Mcm5 (DNA replication licensing factor MCM5) in Mus musculus [P49718] (entries 1 to 190 of 381)

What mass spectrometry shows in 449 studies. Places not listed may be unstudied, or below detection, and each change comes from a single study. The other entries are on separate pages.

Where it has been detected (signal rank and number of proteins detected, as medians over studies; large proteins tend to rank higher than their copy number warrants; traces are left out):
- spermatocytes | no. 75 of 7000 (1 study)
- activated CD4+ T cells | no. 70 of 4600 (2 studies, 60 to 81)
- spermatogonia | no. 82 of 5900 (2 studies, 66 to 97)
- lymph node T cells | no. 120 of 7000 (1 study)
- bone marrow pro/pre-B cells | no. 110 of 4200 (1 study)
- Th2 cells | no. 140 of 7200 (2 studies, 140 to 150)
- induced regulatory T cells | no. 110 of 3800 (1 study)
- blood progenitor cells | no. 170 of 8300 (1 study)
- retinal progenitor cells | no. 140 of 4700 (1 study)
- E0771 cells | no. 160 of 6000 (1 study)
- preMegE bone marrow progenitors | no. 140 of 4200 (1 study)
- T-cell blasts | no. 140 of 4100 (1 study)
- Hoxb8-FL cells | no. 120 of 2600 (1 study)
- cytotoxic T cells | no. 200 of 6600 (5 studies, 180 to 280)
- gastruloids | no. 170 of 5000 (1 study)
- preCFU-E bone marrow progenitors | no. 170 of 4400 (1 study)
- ML-1 cells | no. 210 of 7000 (1 study)
- neocortex | no. 180 of 5100 (1 study)
- head | no. 190 of 5800 (1 study)
- MH22a cells | no. 200 of 6300 (1 study)
- B16-F10 cells | no. 220 of 7400 (1 study)
- B16 cells | no. 200 of 5600 (1 study)
- posterior presomitic mesoderm | no. 240 of 7400 (1 study)
- anterior presomitic mesoderm | no. 240 of 7500 (1 study)
- NSC-34 cells | no. 230 of 6300 (1 study)
- LLC cells | no. 220 of 5500 (1 study)
- thymus | no. 260 of 7800 (3 studies, 84 to 490)
- somites | no. 260 of 7500 (1 study)
- spinal cord neural stem cells | no. 220 of 5400 (1 study)
- lineage-negative bone marrow cells | no. 190 of 4000 (1 study)
- Ba/F3 cells | no. 220 of 4900 (3 studies, 180 to 360)
- N9 microglia | no. 260 of 6300 (1 study)
- embryo head | no. 280 of 7400 (1 study)
- lung adenocarcinoma cells | no. 240 of 5500 (1 study)
- KPK cells | no. 210 of 3700 (1 study)
- AML cells | no. 260 of 5600 (1 study)
- KP-1 cells | no. 210 of 3600 (1 study)
- MEF cells | no. 250 of 5100 (1 study)
- embryonic stem cells | no. 250 of 4900 (26 studies, middle half 190 to 300)
- pluripotent stem cells | no. 300 of 7000 (1 study)
- CGR8 cells | no. 290 of 6000 (1 study)
- hematopoietic progenitor cells | no. 320 of 6600 (1 study)
- MutuDC cells | no. 320 of 6400 (1 study)
- Th17 cells | no. 280 of 4600 (2 studies, 180 to 380)
- activated splenocytes | no. 300 of 5000 (1 study)
- fetal liver HSPCs | no. 260 of 3800 (1 study)
- leukemia stem cells | no. 340 of 6100 (2 studies, 280 to 400)
- CD8+ T cells | no. 350 of 6500 (15 studies, middle half 250 to 520)
- Pfa1 cells | no. 280 of 4100 (1 study)
- lung tumor | no. 330 of 5000 (2 studies, 130 to 530)
- J774A.1 cells | no. 270 of 3200 (2 studies, 220 to 320)
- activated B cells | no. 420 of 7800 (2 studies, 230 to 620)
- CLU177 cells | no. 320 of 4100 (1 study)
- LSK hematopoietic stem and progenitor cells | no. 200 of 1500 (1 study)
- T cells | no. 390 of 5100 (4 studies, 220 to 570)
- γδT17 cells | no. 430 of 6100 (1 study)
- CD4+ T cells | no. 430 of 6100 (9 studies, middle half 320 to 920)
- tail tendon | no. 270 of 2300 (1 study)
- cancer-associated fibroblasts | no. 420 of 5500 (1 study)
- Hoxb8 progenitor cells | no. 390 of 4800 (1 study)
- cortical GFP-negative cells | no. 400 of 4700 (1 study)
- bone marrow monocytes | no. 370 of 4100 (1 study)
- bone marrow inflammatory monocytes | no. 480 of 6700 (1 study)
- neural progenitor cells | no. 290 of 2400 (3 studies, 220 to 490)
- mIMCD-3 cells | no. 420 of 5100 (2 studies, 160 to 680)
- MIN6 cells | no. 450 of 5600 (2 studies, 180 to 730)
- neuroblastoma tumor | no. 590 of 8200 (2 studies, 510 to 670)
- embryonic fibroblasts | no. 470 of 5000 (25 studies, middle half 350 to 980)
- muscle satellite cells | no. 340 of 2700 (1 study)
- bEnd.3 cells | no. 490 of 5300 (2 studies, 420 to 550)
- bone marrow neutrophils | no. 420 of 3700 (4 studies, 340 to 1300)
- muscle stem cells | no. 570 of 6900 (1 study)
- fibroblasts | no. 550 of 6400 (2 studies, 180 to 920)
- kidney medullary cells | no. 450 of 4200 (1 study)
- LM3 cells | no. 530 of 5800 (1 study)
- embryonic cerebral cortex | no. 550 of 6200 (2 studies, 520 to 580)
- pre-B cells | no. 380 of 3000 (2 studies, 160 to 610)
- NIH-3T3 cells | no. 460 of 4300 (9 studies, middle half 440 to 550)
- GT1-7 cells | no. 440 of 3700 (1 study)
- BMA3.1A7 cells | no. 540 of 5500 (1 study)
- natural killer cells | no. 520 of 4600 (2 studies, 470 to 580)
- embryo | no. 580 of 5400 (2 studies, 180 to 980)
- B cells | no. 620 of 6000 (3 studies, 400 to 1600)
- intestinal organoids | no. 540 of 4600 (3 studies, 440 to 700)
- neural stem cells | no. 490 of 3600 (4 studies, 260 to 500)
- pancreatic cancer organoids | no. 580 of 5100 (1 study)
- IMG microglial cells | no. 740 of 7700 (2 studies, 690 to 780)
- CT26 cells | no. 390 of 2100 (1 study)
- NCU10K cells | no. 510 of 3600 (1 study)
- blood basophils | no. 520 of 3700 (1 study)
- mini-oocytes | no. 670 of 6000 (1 study)
- C2C12 cells | no. 680 of 6100 (2 studies, 460 to 900)
- blastocyst | no. 570 of 4200 (5 studies, 450 to 2300)
- Pfa1 embryonic fibroblasts | no. 390 of 1900 (1 study)
- pancreatic epithelial cells | no. 660 of 5400 (1 study)
- Neuro-2a cells | no. 650 of 5200 (4 studies, 350 to 1600)
- bone marrow | no. 460 of 2600 (5 studies, 320 to 540)
- naive CD4+ T cells | no. 570 of 3800 (3 studies, 340 to 910)
- cardiac outflow tract | no. 730 of 6200 (1 study)
- iKras PDAC cells | no. 660 of 5100 (1 study)
- spleen B cells | no. 710 of 5900 (2 studies, 610 to 820)
- hepatocellular carcinoma tumor | no. 310 of 1100 (1 study)
- Paneth cells (Mus musculus with Salmonella enterica) | no. 660 of 4600 (1 study)
- primary myoblasts | no. 700 of 5000 (2 studies, 600 to 810)
- MPC3 cells | no. 500 of 2500 (1 study)
- pancreatic cancer cells | no. 840 of 7100 (1 study)
- Paneth cells | no. 680 of 4600 (1 study)
- AML12 cells | no. 650 of 4100 (3 studies, 460 to 660)
- J774A.1 cells (Mus musculus with Mycobacterium smegmatis) | no. 210 of 430 (1 study)
- spleen | no. 850 of 6600 (11 studies, middle half 550 to 1100)
- Hoxb8-derived neutrophils | no. 660 of 3900 (1 study)
- activated T cells | no. 500 of 2300 (1 study)
- round spermatids | no. 830 of 6100 (2 studies, 710 to 950)
- naive CD8+ T cells | no. 730 of 4700 (2 studies, 610 to 850)
- small cell lung cancer cells | no. 810 of 5700 (1 study)
- hematopoietic stem cells | no. 420 of 1500 (3 studies, 200 to 520)
- bone marrow stromal cells | no. 310 of 800 (1 study)
- RAW264.7 cells | no. 780 of 5100 (4 studies, 340 to 960)
- lung tumor-derived cells | no. 490 of 1800 (1 study)
- ileum | no. 910 of 6100 (1 study)
- forearm bone | no. 930 of 6400 (1 study)
- cortical thymic epithelial cells | no. 630 of 2900 (1 study)
- preosteoclasts | no. 910 of 5600 (1 study)
- bone marrow-derived macrophages | no. 940 of 5600 (10 studies, middle half 540 to 1400)
- TtT/GF cells | no. 560 of 2000 (1 study)
- colon crypt stem cells | no. 500 of 1600 (1 study)
- immortalized macrophages | no. 740 of 3400 (2 studies, 540 to 940)
- pelvis | no. 1000 of 6100 (1 study)
- femur | no. 1000 of 6200 (1 study)
- BV-2 cells | no. 1000 of 6000 (5 studies, 320 to 1200)
- calvaria | no. 890 of 4600 (1 study)
- ovary | no. 1100 of 6900 (2 studies, 850 to 1300)
- cortical cultures (Mus musculus with Human alphaherpesvirus 1) | no. 870 of 4100 (1 study)
- back skin | no. 850 of 3600 (1 study)
- cortical neurons (Mus musculus with West Nile virus) | no. 990 of 4800 (1 study)
- colon (Mus musculus with Citrobacter rodentium) | no. 1000 of 4700 (1 study)
- proximal colon | no. 1100 of 5900 (1 study)
- distal colon | no. 1100 of 6000 (1 study)
- full-grown oocytes | no. 910 of 3800 (2 studies, 580 to 1200)
- cortical projection neurons | no. 560 of 1400 (1 study)
- forepaw | no. 880 of 3500 (1 study)
- 8-cell embryo | no. 950 of 3900 (2 studies, 810 to 1100)
- testis | no. 1200 of 5900 (7 studies, 290 to 1700)
- jejunum | no. 1100 of 5400 (3 studies, 990 to 2900)
- Hoxb8-derived macrophages | no. 1100 of 5100 (2 studies)
- splenic CD4+ T cells | no. 650 of 1700 (1 study)
- Y1 cells | no. 940 of 3400 (1 study)
- colon epithelium (Mus musculus with Citrobacter rodentium) | no. 1300 of 6300 (1 study)
- tenocytes | no. 1300 of 6200 (1 study)
- cortical astrocytes | no. 1300 of 6500 (1 study)
- immortalized bone marrow-derived macrophages | no. 1100 of 4400 (5 studies, 770 to 2000)
- hepatoma cells | no. 1500 of 8600 (1 study)
- MII oocytes | no. 1200 of 5200 (3 studies, 1000 to 1600)
- skin fibroblasts | no. 1200 of 5400 (1 study)
- RAW264.7 cells (Mus musculus with Streptococcus suis) | no. 900 of 2800 (1 study)
- peritoneal mast cells | no. 1200 of 4700 (1 study)
- morula | no. 850 of 2400 (4 studies, 650 to 2000)
- late 2-cell embryo | no. 1300 of 5200 (2 studies, 1000 to 1500)
- Hepa 1-6 cells | no. 1400 of 6100 (2 studies, 810 to 1900)
- macrophages | no. 1400 of 5500 (2 studies, 620 to 2100)
- colon absorptive progenitor cells | no. 750 of 1600 (1 study)
- blood myeloid cells | no. 1400 of 6000 (1 study)
- inhibitory forebrain neurons | no. 1200 of 3800 (1 study)
- large intestine | no. 1600 of 7300 (1 study)
- lung neutrophils | no. 1200 of 4000 (2 studies, 850 to 1600)
- mast cells | no. 1600 of 6600 (1 study)
- monocytic MDSCs | no. 850 of 1900 (1 study)
- late 1-cell embryo | no. 1400 of 5200 (2 studies, 1100 to 1700)
- RIL-175 cells | no. 860 of 1900 (1 study)
- spinal cord macrophages | no. 1800 of 8400 (1 study)
- mammary tumor cells | no. 1100 of 2800 (2 studies, 780 to 1300)
- lens | no. 1200 of 3200 (1 study)
- C2C12 myoblasts | no. 890 of 1700 (1 study)
- synovial fluid cells | no. 1200 of 3100 (1 study)
- oocytes | no. 1300 of 3700 (3 studies, 940 to 1600)
- cortical cultures | no. 1400 of 4200 (1 study)
- small intestine epithelium | no. 1400 of 4200 (2 studies, 1300 to 1500)
- colon epithelial cells | no. 1700 of 5800 (4 studies, 370 to 2500)
- colon enterocytes | no. 880 of 1500 (1 study)
- 3T3-L1 adipocytes | no. 1200 of 3000 (1 study)
- bone marrow-derived dendritic cells | no. 1300 of 3200 (1 study)
- liver endothelial cells | no. 1500 of 4100 (1 study)
- paw skin | no. 1900 of 6900 (2 studies, 1800 to 2000)
- osteoclasts | no. 1400 of 3400 (1 study)
- cardiac endothelial cells | no. 1100 of 2100 (1 study)
- alveolar macrophages | no. 1500 of 4000 (1 study)
- oocytes and preimplantation embryos | no. 1200 of 2600 (1 study)
- spinal cord stem cell cultures | no. 1700 of 4900 (1 study)
- intestine | no. 2100 of 7600 (3 studies, 2100 to 3100)
- colon | no. 1600 of 4400 (8 studies, middle half 1500 to 1900)